Title: Gallus gallus 39S ribosomal protein L30, mitochondrial (MRPL30) [A0A1D5PXK1]

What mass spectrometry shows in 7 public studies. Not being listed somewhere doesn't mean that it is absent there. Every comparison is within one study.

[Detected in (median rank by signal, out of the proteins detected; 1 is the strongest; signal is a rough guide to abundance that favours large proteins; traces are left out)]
- DT40 cells  #1600 of 6100 (1 study)
- brain  #1600 of 6300 (1 study)
- chondrogenic micromass culture  #1800 of 5900 (1 study)
- liver  #2300 of 5300 (1 study)
- midbrain  #2700 of 5800 (1 study)
- bursa of Fabricius (Gallus gallus with Reticuloendotheliosis virus)  #3800 of 5600 (1 study)

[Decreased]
- chondrogenic micromass cultures from chicken embryonic limb bud chondroprogenitor cells; day 15 vs day 1 of chondrogenic culture: 1.8× (n=3)
- chondrogenic micromass cultures from chicken embryonic limb bud chondroprogenitor cells; day 6 vs day 1 of chondrogenic culture: 4.6× (n=3)

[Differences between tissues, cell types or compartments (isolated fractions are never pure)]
- Gallus gallus embryo cells; migrasomes (trypsin) vs cell body: 1.7× higher (n=2)